## Slc46a3, Lysosomal proton-coupled steroid conjugate and bile acid symporter SLC46A3, Mus musculus

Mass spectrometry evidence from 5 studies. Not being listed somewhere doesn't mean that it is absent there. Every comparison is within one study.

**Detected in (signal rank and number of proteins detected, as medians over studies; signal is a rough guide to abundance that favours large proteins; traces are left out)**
- liver: no. 4200 of 7900 (2 studies, 4000 to 4400)

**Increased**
- liver of C57BL/6J mice; 4 weeks vs 1 week of age: 4.4× (n=10)

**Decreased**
- membrane fraction of bone marrow cells from INR leukemic mice cultured ex vivo; methyl beta-cyclodextrin (24 h) vs vehicle: 1.5× (n=3)
- liver of mice; high-fat diet vs normal chow diet: 2.5× (n=8)

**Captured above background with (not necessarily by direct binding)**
- lysosome immunoprecipitates from liver of adult mice; LysoTag (L+) lysosome IP vs control (L-) IP: 55× (n=3)